## Protein abundance in Zymomonas mobilis ZM4 grown with ammonium [1-420 of 1681]

Zymomonas mobilis is an aerotolerant anaerobic alphaproteobacterium that converts glucose to ethanol via the Entner-Doudoroff pathway, pyruvate decarboxylase and alcohol dehydrogenase. These cultures were grown anaerobically in glucose minimal medium with 15 mM ammonium as the nitrogen source. They were sampled in early exponential phase.

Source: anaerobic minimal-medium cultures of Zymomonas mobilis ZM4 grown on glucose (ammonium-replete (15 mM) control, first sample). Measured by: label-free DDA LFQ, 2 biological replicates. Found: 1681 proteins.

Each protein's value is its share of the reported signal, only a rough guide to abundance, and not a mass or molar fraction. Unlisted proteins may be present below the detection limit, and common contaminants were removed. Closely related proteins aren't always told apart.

1. gap – Glyceraldehyde-3-phosphate dehydrogenase  2.8%
2. tuf – Elongation factor Tu  2.7%
3. ZMO0152 – Pyruvate kinase  2.7%
4. groEL – Chaperonin GroEL  2.2%
5. pdc – Pyruvate decarboxylase  1.8%
6. fusA – Elongation factor G  1.5%
7. pgk – Phosphoglycerate kinase  1.4%
8. adhB – Alcohol dehydrogenase 2  1.3%
9. eno – Enolase  1.2%
10. ZMO1000  1.2%
11. ZMO0493 – Glutamine synthetase  1.1%
12. ZMO1117 – Glutamate synthase [NADPH] large chain  1.1%
13. ZMO1798 – 30S ribosomal protein S1  1.1%
14. dnaK – Chaperone protein DnaK  1.1%
15. edd – Phosphogluconate dehydratase  1%
16. rpoC – DNA-directed RNA polymerase subunit beta'  0.99%
17. rplL – Large ribosomal subunit protein bL12  0.9%
18. atpD – ATP synthase subunit beta  0.89%
19. rpoB – DNA-directed RNA polymerase subunit beta  0.85%
20. tig – Trigger factor  0.74%
21. gpmA – 2,3-bisphosphoglycerate-dependent phosphoglycerate mutase  0.72%
22. rplD – Large ribosomal subunit protein uL4  0.7%
23. zwf – Glucose-6-phosphate 1-dehydrogenase  0.69%
24. rpsC – Small ribosomal subunit protein uS3  0.68%
25. rplY – Large ribosomal subunit protein bL25  0.66%
26. rpsB – Small ribosomal subunit protein uS2  0.66%
27. rpsG – Small ribosomal subunit protein uS7  0.64%
28. eda – 2-dehydro-3-deoxy-phosphogluconate aldolase  0.63%
29. gfo – Glucose--fructose oxidoreductase  0.63%
30. rpsD – Small ribosomal subunit protein uS4  0.59%
31. ZMO0883  0.57%
32. rplC – Large ribosomal subunit protein uL3  0.56%
33. rpsE – Small ribosomal subunit protein uS5  0.55%
34. rplI – Large ribosomal subunit protein bL9  0.55%
35. rplA – Large ribosomal subunit protein uL1  0.54%
36. ZMO0279 – Cold-shock DNA-binding domain protein  0.53%
37. glk – Glucokinase  0.51%
38. ZMO1321  0.5%
39. atpA – ATP synthase subunit alpha  0.5%
40. glyA – Serine hydroxymethyltransferase  0.5%
41. rplF – Large ribosomal subunit protein uL6  0.5%
42. rplB – Large ribosomal subunit protein uL2  0.49%
43. ilvC – Ketol-acid reductoisomerase (NADP(+))  0.48%
44. rplE – Large ribosomal subunit protein uL5  0.47%
45. rpsH – Small ribosomal subunit protein uS8  0.44%
46. fhs – Formate--tetrahydrofolate ligase  0.44%
47. rplQ – Large ribosomal subunit protein bL17  0.42%
48. tsf – Elongation factor Ts  0.41%
49. pgi – Glucose-6-phosphate isomerase  0.41%
50. groES – Co-chaperonin GroES  0.4%
51. ZMO0884  0.4%
52. metK – S-adenosylmethionine synthase  0.4%
53. pnp – Polyribonucleotide nucleotidyltransferase  0.4%
54. ZMO1109 – Tetratricopeptide repeat protein  0.39%
55. ZMO1716 – Biopolymer transport protein ExbB  0.39%
56. rplJ – Large ribosomal subunit protein uL10  0.38%
57. rplV – Large ribosomal subunit protein uL22  0.37%
58. ZMO1422 – Peptidase M16 domain protein  0.36%
59. rpsM – Small ribosomal subunit protein uS13  0.36%
60. infB – Translation initiation factor IF-2  0.36%
61. ZMO1779 – Antibiotic biosynthesis monooxygenase  0.35%
62. rplK – Large ribosomal subunit protein uL11  0.35%
63. rpsQ – Small ribosomal subunit protein uS17  0.35%
64. rpoA – DNA-directed RNA polymerase subunit alpha  0.33%
65. rpmB – Large ribosomal subunit protein bL28  0.33%
66. rplR – Large ribosomal subunit protein uL18  0.33%
67. ZMO1471  0.32%
68. rpsP – Small ribosomal subunit protein bS16  0.32%
69. ZMO2004  0.31%
70. ZMO2002  0.31%
71. ZMO1407  0.31%
72. rplS – Large ribosomal subunit protein bL19  0.3%
73. alaS – Alanine--tRNA ligase  0.29%
74. ZMO2003  0.28%
75. ZMO0837  0.28%
76. ZMO0722 – Endothelin-converting enzyme 1  0.28%
77. rplP – Large ribosomal subunit protein uL16  0.28%
78. rplW – Large ribosomal subunit protein uL23  0.28%
79. ZMO1019 – Deoxyhypusine synthase-like protein  0.28%
80. thiC – Phosphomethylpyrimidine synthase  0.28%
81. ZMO1685 – D-3-phosphoglycerate dehydrogenase  0.27%
82. ZMO1309  0.27%
83. rplX – Large ribosomal subunit protein uL24  0.27%
84. rpsF – Small ribosomal subunit protein bS6  0.27%
85. ZMO1147 – Outer membrane chaperone Skp (OmpH)  0.25%
86. ZMO0244 – Histone family protein DNA-binding protein  0.25%
87. rpsK – Small ribosomal subunit protein uS11  0.24%
88. ZMO1137 – Phosphoserine phosphatase  0.24%
89. ZMO1891 – Threonine synthase  0.24%
90. rplN – Large ribosomal subunit protein uL14  0.24%
91. ZMO0408  0.24%
92. argG – Argininosuccinate synthase  0.23%
93. ZMO0556  0.23%
94. rplO – Large ribosomal subunit protein uL15  0.23%
95. ZMO1116 – Glutamate synthase, small subunit  0.23%
96. ZMO0543 – Aconitate hydratase A  0.22%
97. hisD – Histidinol dehydrogenase  0.22%
98. gnl – Gluconolactonase  0.22%
99. ZMO1412 – Transcriptional regulator, MucR family  0.22%
100. ZMO1593 – Peptidase M61 domain protein  0.22%
101. ZMO0611 – Flagellar hook protein FlgE  0.21%
102. frk – Fructokinase  0.21%
103. rpsO – Small ribosomal subunit protein uS15  0.21%
104. ahcY – Adenosylhomocysteinase  0.21%
105. ZMO0342 – Aminotransferase  0.2%
106. ZMO1717 – TonB family protein  0.2%
107. rpmE – Large ribosomal subunit protein bL31  0.2%
108. ZMO1776 – Aminopeptidase  0.2%
109. ZMO0980 – Beta sliding clamp  0.2%
110. rpsT – Small ribosomal subunit protein bS20  0.2%
111. ispG – 4-hydroxy-3-methylbut-2-en-1-yl diphosphate synthase (flavodoxin)  0.2%
112. ZMO1522 – TonB-dependent receptor  0.2%
113. rpsR – Small ribosomal subunit protein bS18  0.19%
114. leuB – 3-isopropylmalate dehydrogenase  0.19%
115. ZMO1684 – phosphoserine transaminase  0.18%
116. pheT – Phenylalanine--tRNA ligase beta subunit  0.18%
117. ZMO0187 – Phospho-2-dehydro-3-deoxyheptonate aldolase  0.18%
118. ZMO0912 – DUF885 domain-containing protein  0.18%
119. ZMO0973 – Hopanoid biosynthesis associated radical SAM protein HpnJ  0.18%
120. rpmC – Large ribosomal subunit protein uL29  0.18%
121. ZMO1653 – Aspartokinase  0.18%
122. ZMO0183  0.17%
123. rpsN – Small ribosomal subunit protein uS14  0.17%
124. ZMO0724  0.17%
125. ZMO0676  0.17%
126. ZMO1692 – Enoyl-[acyl-carrier-protein] reductase [NADH]  0.17%
127. ZMO0874 – Hopanoid biosynthesis associated radical SAM protein HpnH  0.16%
128. ZMO0193  0.16%
129. leuS – Leucine--tRNA ligase  0.16%
130. ZMO1732 – Alkyl hydroperoxide reductase C  0.16%
131. ZMO1107 – Transcriptional regulator, AsnC family  0.16%
132. purA – Adenylosuccinate synthetase  0.16%
133. nifH – Nitrogenase iron protein  0.15%
134. ZMO1996  0.15%
135. ZMO0662 – Adenylosuccinate lyase  0.15%
136. proS – Proline--tRNA ligase  0.15%
137. ileS – Isoleucine--tRNA ligase  0.15%
138. guaA – GMP synthase [glutamine-hydrolyzing]  0.15%
139. gltX2 – Glutamate--tRNA ligase 2  0.15%
140. thiG – Thiazole synthase  0.15%
141. cysI – Sulfite reductase [NADPH] hemoprotein beta-component  0.15%
142. aspS – Aspartate--tRNA(Asp/Asn) ligase  0.15%
143. ZMO0339 – Phosphomannomutase  0.15%
144. ZMO0467 – Parvulin-like PPIase  0.15%
145. ZMO1496  0.15%
146. gatB – Aspartyl/glutamyl-tRNA(Asn/Gln) amidotransferase subunit B  0.14%
147. gatA – Glutamyl-tRNA(Gln) amidotransferase subunit A  0.14%
148. rpmD – Large ribosomal subunit protein uL30  0.14%
149. rplT – Large ribosomal subunit protein bL20  0.14%
150. ZMO0492 – Nitrogen regulatory protein P-II  0.14%
151. ZMO0878  0.14%
152. ZMO1222 – 3-oxoacyl-[acyl-carrier-protein] reductase  0.14%
153. valS – Valine--tRNA ligase  0.14%
154. ZMO1721 – Glyoxalase/bleomycin resistance protein/dioxygenase  0.13%
155. thrS – Threonine--tRNA ligase  0.13%
156. ZMO1034 – Calcium-binding EF-hand-containing protein  0.13%
157. ZMO0234 – Probable periplasmic serine endoprotease DegP-like  0.13%
158. rpmI – Large ribosomal subunit protein bL35  0.13%
159. ZMO1570 – Formate acetyltransferase  0.13%
160. ZMO0483 – Homoserine dehydrogenase  0.13%
161. clpX – ATP-dependent Clp protease ATP-binding subunit ClpX  0.13%
162. aroB – 3-dehydroquinate synthase  0.13%
163. ispH – 4-hydroxy-3-methylbut-2-enyl diphosphate reductase  0.13%
164. ZMO1424  0.13%
165. ZMO1715 – Biopolymer transport protein ExbD/TolR  0.12%
166. ZMO1771 – Iron-containing alcohol dehydrogenase  0.12%
167. rplU – Large ribosomal subunit protein bL21  0.12%
168. grpE – Protein GrpE  0.12%
169. atpG – ATP synthase gamma chain  0.12%
170. ZMO1727 – Aminotransferase  0.12%
171. ZMO0913 – Branched-chain-amino-acid aminotransferase  0.12%
172. ZMO0405 – ATP-dependent Clp protease, ATP-binding subunit clpA  0.12%
173. purC – Phosphoribosylaminoimidazole-succinocarboxamide synthase  0.12%
174. ZMO0544 – Isocitrate dehydrogenase [NADP]  0.12%
175. atpH – ATP synthase subunit delta  0.12%
176. ZMO1278 – 3-oxoacyl-[acyl-carrier-protein] synthase 2  0.12%
177. purL – Phosphoribosylformylglycinamidine synthase subunit PurL  0.11%
178. folD – Bifunctional protein FolD  0.11%
179. ZMO0120 – Dihydroorotate dehydrogenase  0.11%
180. ZMO1609 – Uncharacterized protein  0.11%
181. ZMO1733 – Transcriptional regulator, LysR family  0.11%
182. ZMO1519  0.11%
183. ZMO1694 – TonB-dependent receptor  0.11%
184. cysJ – Sulfite reductase [NADPH] flavoprotein alpha-component  0.11%
185. infC – Translation initiation factor IF-3  0.11%
186. rpoZ – DNA-directed RNA polymerase subunit omega  0.11%
187. ZMO0994 – Late embryogenesis abundant protein  0.11%
188. ZMO0843  0.11%
189. tolB – Tol-Pal system protein TolB  0.11%
190. ZMO1557  0.11%
191. ZMO1272 – Succinylglutamic semialdehyde dehydrogenase  0.11%
192. ZMO1757 – Gluconokinase  0.1%
193. ZMO1583  0.1%
194. ZMO0692  0.1%
195. ZMO0905 – Periplasmic glucan biosynthesis protein MdoG  0.1%
196. ZMO1480 – Electron transfer flavoprotein subunit beta  0.1%
197. ZMO1223 – Malonyl CoA-acyl carrier protein transacylase  0.1%
198. ZMO1912  0.1%
199. ZMO1623  0.1%
200. ZMO1075  0.099%
201. ZMO0485 – Acyl-CoA dehydrogenase domain protein  0.099%
202. ZMO1200 – Sugar-phosphate isomerase, RpiB/LacA/LacB family  0.098%
203. ZMO1344 – Aldo/keto reductase  0.098%
204. ZMO0585  0.098%
205. pdhB – Pyruvate dehydrogenase E1 component subunit beta  0.097%
206. ZMO0687 – Thiamine pyrophosphate protein TPP binding domain protein  0.097%
207. ZMO0166  0.096%
208. ZMO0153 – Probable transcriptional regulatory protein ZMO0153  0.096%
209. ZMO1871  0.095%
210. rpmG – Large ribosomal subunit protein bL33  0.093%
211. ZMO1488  0.093%
212. ZMO1825 – Nitrogenase molybdenum-iron protein beta chain  0.093%
213. ZMO0247 – Heat shock protein HslVU, ATPase subunit HslU  0.093%
214. ZMO1444  0.093%
215. ZMO0855 – Polyprenyl synthetase  0.091%
216. sucC – Succinate--CoA ligase [ADP-forming] subunit beta  0.091%
217. ZMO0475 – Riboflavin synthase  0.091%
218. ZMO0376  0.09%
219. ZMO0169 – Short-chain dehydrogenase/reductase SDR  0.09%
220. ZMO0847 – Carbohydrate-selective porin OprB  0.089%
221. ZMO0027  0.089%
222. ZMO0128 – TonB-dependent receptor  0.089%
223. ZMO0709  0.089%
224. ZMO0735 – Biotin carboxylase  0.089%
225. ZMO0474  0.088%
226. argH – Argininosuccinate lyase  0.088%
227. secA – Protein translocase subunit SecA  0.088%
228. ZMO1010 – Cytoplasmic protein  0.088%
229. dapD – 2,3,4,5-tetrahydropyridine-2,6-dicarboxylate N-succinyltransferase  0.087%
230. ZMO1113 – FAD-dependent pyridine nucleotide-disulfide oxidoreductase  0.086%
231. ZMO0409  0.086%
232. ZMO1479 – Electron transfer flavoprotein subunit alpha  0.085%
233. clpP – ATP-dependent Clp protease proteolytic subunit  0.085%
234. ZMO1824 – Nitrogenase protein alpha chain  0.085%
235. ZMO0090 – Short-chain dehydrogenase/reductase SDR  0.085%
236. ZMO0819 – UDP-glucose 6-dehydrogenase  0.085%
237. frr – Ribosome-recycling factor  0.084%
238. ZMO0329 – Inositol-1-monophosphatase  0.084%
239. ZMO1347 – Aromatic amino acid beta-eliminating lyase/threonine aldolase  0.084%
240. ZMO1405 – Response regulator receiver protein  0.083%
241. topA – DNA topoisomerase 1  0.083%
242. ZMO1955 – malate dehydrogenase (oxaloacetate-decarboxylating)  0.082%
243. ZMO0773 – Peptidyl-prolyl cis-trans isomerase  0.082%
244. rpmA – Large ribosomal subunit protein bL27  0.082%
245. ZMO0857 – Cytoplasmic protein  0.082%
246. ZMO0844 – Sporulation domain protein  0.081%
247. ZMO0671  0.081%
248. leuC – 3-isopropylmalate dehydratase large subunit  0.081%
249. ZMO0251 – Endoribonuclease L-PSP  0.08%
250. ZMO0704 – AMP-dependent synthetase and ligase  0.08%
251. pyrG – CTP synthase  0.08%
252. ZMO1543 – Cobaltochelatase subunit CobT  0.08%
253. ilvD – Dihydroxy-acid dehydratase  0.08%
254. ZMO0220 – Ferredoxin  0.079%
255. ZMO0992 – Peptidase S10 serine carboxypeptidase  0.079%
256. ZMO1345 – Aminopeptidase N  0.078%
257. ZMO0890  0.076%
258. ZMO0587 – Orotidine 5'-phosphate decarboxylase  0.075%
259. hpnD – Presqualene diphosphate synthase  0.075%
260. adk – Adenylate kinase  0.074%
261. ZMO0637 – Flagellum-specific ATP synthase  0.074%
262. ZMO1780 – Antibiotic biosynthesis monooxygenase  0.074%
263. ZMO1184 – Electron transfer flavoprotein-ubiquinone oxidoreductase  0.073%
264. ZMO0202 – Methyl-accepting chemotaxis sensory transducer  0.073%
265. ZMO1189 – 2-polyprenylphenol 6-hydroxylase  0.073%
266. ZMO0903  0.073%
267. ZMO1167 – Peptidase S15  0.072%
268. ZMO0327 – Sulfurtransferase  0.072%
269. dapA – 4-hydroxy-tetrahydrodipicolinate synthase  0.072%
270. recA – Protein RecA  0.072%
271. ZMO1507  0.072%
272. phoC – Acid phosphatase  0.071%
273. ZMO1468 – Uncharacterized protein  0.071%
274. ZMO0684 – CRISPR-associated protein, Csy3 family  0.071%
275. ZMO2025 – Biopolymer transport protein ExbD/TolR  0.071%
276. ZMO0127 – S1/P1 nuclease  0.071%
277. ZMO1707  0.07%
278. infA – Translation initiation factor IF-1  0.07%
279. ZMO1686 – tRNA synthetase class II (G H P and S)  0.07%
280. ZMO1092  0.07%
281. ZMO1659  0.069%
282. ZMO0491 – Peptidase M24  0.069%
283. ZMO1927 – Signal peptide peptidase SppA, 67K type  0.069%
284. ZMO1142 – Thioredoxin reductase  0.069%
285. serS – Serine--tRNA ligase  0.068%
286. ZMO1148  0.068%
287. ZMO0748 – Cysteine synthase  0.068%
288. lepA – Elongation factor 4  0.068%
289. ZMO0567  0.068%
290. ZMO1652 – 2-nitropropane dioxygenase NPD  0.068%
291. ZMO1275 – Threonine dehydratase  0.067%
292. ZMO0004  0.067%
293. purD – Phosphoribosylamine--glycine ligase  0.066%
294. carA – Carbamoyl phosphate synthase small chain  0.066%
295. ZMO1291 – Peptidase S10 serine carboxypeptidase  0.065%
296. dxr – 1-deoxy-D-xylulose 5-phosphate reductoisomerase  0.065%
297. ZMO1417 – DEAD/DEAH box helicase domain protein  0.065%
298. murA – UDP-N-acetylglucosamine 1-carboxyvinyltransferase  0.065%
299. ZMO0794 – Prolyl oligopeptidase  0.064%
300. ZMO1009 – SapC family protein  0.064%
301. greA – Transcription elongation factor GreA  0.064%
302. pdhA – Pyruvate dehydrogenase E1 component subunit alpha  0.063%
303. ZMO2015 – ComF family protein  0.063%
304. ZMO1140 – Acetolactate synthase small subunit  0.062%
305. pdxH – Pyridoxine/pyridoxamine 5'-phosphate oxidase  0.062%
306. ZMO0453  0.061%
307. ZMO0635 – Flagellar motor switch protein FliG  0.061%
308. glmS – Glutamine--fructose-6-phosphate aminotransferase [isomerizing]  0.061%
309. ZMO1025 – Anaerobic ribonucleoside-triphosphate reductase  0.061%
310. ZMO0144 – L-aspartate oxidase  0.06%
311. ZMO1136 – Cytochrome-c peroxidase  0.06%
312. ZMO1300 – Uncharacterized protein  0.059%
313. pheS – Phenylalanine--tRNA ligase alpha subunit  0.059%
314. ZMO1544 – Cobaltochelatase subunit CobS  0.059%
315. ZMO0976 – Mutant aldo/keto reductase  0.059%
316. pdxJ – Pyridoxine 5'-phosphate synthase  0.059%
317. ZMO1133 – Carbonic anhydrase  0.058%
318. ZMO0449 – Ancillary SecYEG translocon subunit/Cell division coordinator CpoB TPR domain-containing protein  0.058%
319. ZMO1508  0.058%
320. ZMO0656 – Phosphoribosyltransferase  0.058%
321. ZMO0987  0.058%
322. ZMO1879 – Delta-aminolevulinic acid dehydratase  0.057%
323. ZMO1097 – Thioredoxin  0.057%
324. hisC – Histidinol-phosphate aminotransferase  0.057%
325. efp – Elongation factor P  0.056%
326. ZMO0563 – chorismate mutase  0.056%
327. ZMO0862 – Nucleoid-associated protein ZMO0862  0.056%
328. ZMO1531  0.056%
329. aroA – 3-phosphoshikimate 1-carboxyvinyltransferase  0.056%
330. ZMO1124 – Two component, sigma54 specific, transcriptional regulator, Fis family  0.055%
331. ZMO1933 – Type I restriction modification DNA specificity domain-containing protein  0.055%
332. argJ – Arginine biosynthesis bifunctional protein ArgJ  0.055%
333. ZMO0176 – Transketolase  0.055%
334. ZMO1139 – Acetolactate synthase  0.055%
335. dxs2 – 1-deoxy-D-xylulose-5-phosphate synthase 2  0.054%
336. ZMO0657 – Arginine/ornithine succinyltransferase subunit  0.054%
337. ZMO0468  0.054%
338. ZMO0830 – Probable peptidoglycan glycosyltransferase FtsW  0.054%
339. ZMO1478  0.053%
340. purQ – Phosphoribosylformylglycinamidine synthase subunit PurQ  0.053%
341. ZMO1586 – Bacterioferritin  0.053%
342. murB – UDP-N-acetylenolpyruvoylglucosamine reductase  0.053%
343. acpP – Acyl carrier protein  0.053%
344. ZMO0669  0.052%
345. cysS – Cysteine--tRNA ligase  0.052%
346. ZMO0740 – CsbD family protein  0.052%
347. ZMO1498 – Histidine triad (HIT) protein  0.051%
348. ZMO1640  0.051%
349. ZMO1369 – Agmatine deiminase  0.051%
350. ZMO1039 – Ribonucleoside-diphosphate reductase  0.05%
351. murC – UDP-N-acetylmuramate--L-alanine ligase  0.05%
352. ZMO0792 – Dihydroorotase  0.05%
353. ZMO0965 – Efflux pump membrane protein  0.05%
354. ZMO1388 – Glutathione hydrolase proenzyme  0.05%
355. ZMO1689 – Dihydroorotase, multifunctional complex type  0.049%
356. ZMO0712  0.049%
357. ZMO0318 – Short-chain dehydrogenase/reductase SDR  0.049%
358. ZMO1866 – Beta-lactamase domain protein  0.049%
359. ZMO0560 – Aminotransferase class I and II  0.049%
360. ZMO1657 – Tol-pal system protein YbgF  0.049%
361. ZMO1675 – Protein-disulfide isomerase-like protein  0.049%
362. ZMO0756 – TPR repeat-containing protein  0.049%
363. ZMO1925 – Peptidase U32  0.049%
364. ZMO0486 – FAS1-like dehydratase domain-containing protein  0.048%
365. ZMO0753 – Glutaredoxin  0.048%
366. ZMO1305 – BMFP domain-containing protein YqiC  0.048%
367. pdhC – Dihydrolipoyllysine-residue acetyltransferase component of pyruvate dehydrogenase complex  0.048%
368. ZMO0917 – 2-nitropropane dioxygenase, NPD  0.048%
369. ZMO0078 – CheW protein  0.048%
370. ZMO1764 – ErfK/YbiS/YcfS/YnhG family protein  0.047%
371. ZMO1410 – Bacterioferritin  0.047%
372. ZMO1040 – TonB-dependent receptor  0.047%
373. ZMO0242 – H+transporting two-sector ATPase delta/epsilon subunit  0.046%
374. argB – Acetylglutamate kinase  0.046%
375. ZMO0734  0.046%
376. ZMO1619 – GatB/YqeY domain-containing protein  0.046%
377. ZMO1270 – 8-amino-7-oxononanoate synthase  0.046%
378. ZMO1511 – DUF4167 domain-containing protein  0.046%
379. ZMO1353 – UPF0303 protein ZMO1353  0.045%
380. ZMO1676 – DUF721 domain-containing protein  0.045%
381. ddl – D-alanine--D-alanine ligase  0.045%
382. ZMO0344 – Peptidase U62 modulator of DNA gyrase  0.045%
383. ZMO0142 – Pyridoxal phosphate homeostasis protein  0.045%
384. trpA – Tryptophan synthase alpha chain  0.044%
385. lpd – Dihydrolipoyl dehydrogenase  0.044%
386. ZMO0452 – Pyrrolo-quinoline quinone  0.044%
387. ZMO0634 – Flagellar M-ring protein FliF  0.044%
388. ZMO1959 – Apolipoprotein A1/A4/E  0.044%
389. ZMO0624  0.044%
390. fabZ – 3-hydroxyacyl-[acyl-carrier-protein] dehydratase FabZ  0.044%
391. ZMO1529 – Efflux transporter, RND family, MFP subunit  0.044%
392. ZMO0582 – tetrahydrofolate synthase  0.043%
393. ZMO0189 – L-serine dehydratase  0.043%
394. ZMO0797 – Short-chain dehydrogenase/reductase SDR  0.043%
395. ZMO0668 – ATP synthase F(0) sector subunit c  0.043%
396. ZMO1895 – PfkB domain protein  0.043%
397. ZMO0739 – Antibiotic biosynthesis monooxygenase  0.043%
398. ZMO0257 – Two component transcriptional regulator, winged helix family  0.043%
399. ZMO1089 – serine-type D-Ala-D-Ala carboxypeptidase  0.042%
400. ZMO0876 – Hopanoid biosynthesis associated membrane protein HpnM  0.042%
401. ZMO0157 – D-isomer specific 2-hydroxyacid dehydrogenase NAD-binding protein  0.042%
402. hpnC – Hydroxysqualene synthase  0.042%
403. ZMO0348  0.042%
404. ZMO0145 – Peptidase M28  0.042%
405. pstB – Phosphate import ATP-binding protein PstB  0.042%
406. ZMO1919 – Thiol-disulfide isomerase  0.042%
407. tyrS – Tyrosine--tRNA ligase  0.042%
408. ZMO1303  0.041%
409. uvrA – UvrABC system protein A  0.041%
410. ZMO0332  0.041%
411. ZMO1899  0.041%
412. ZMO1552  0.041%
413. gltX1 – Glutamate--tRNA ligase 1  0.041%
414. ZMO0441 – ATP12 ATPase  0.041%
415. glf – Glucose facilitated diffusion protein  0.04%
416. ZMO1411  0.04%
417. ispDF – Bifunctional enzyme IspD/IspF  0.04%
418. ZMO0490 – Oligopeptidase B  0.04%
419. ZMO1421  0.04%
420. ZMO0407 – GcrA cell cycle regulator  0.04%

The most abundant proteins are glycolytic and fermentative enzymes, including glyceraldehyde-3-phosphate dehydrogenase, pyruvate kinase, pyruvate decarboxylase and alcohol dehydrogenase 2, together with translation factors and chaperones. Glutamine synthetase and the large subunit of glutamate synthase, which together form the GS-GOGAT ammonium-assimilation cycle, are also near the top.